**DG O-34:2**

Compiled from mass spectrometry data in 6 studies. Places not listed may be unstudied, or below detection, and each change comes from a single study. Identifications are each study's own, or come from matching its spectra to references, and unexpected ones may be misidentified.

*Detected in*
* skeletal muscle (Danio rerio) [1 study]
* A375 cells (Homo sapiens) [1 study]
* MIA PaCa-2 cells (Homo sapiens) [1 study]
* epididymal adipose tissue (Mus musculus) [1 study]
* cerebral cortex (Mus musculus) [1 study]
* skeletal muscle (Mus musculus) [1 study]

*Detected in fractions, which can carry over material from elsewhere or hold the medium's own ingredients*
* frontal cortex, extracellular vesicles (Homo sapiens) [1 study]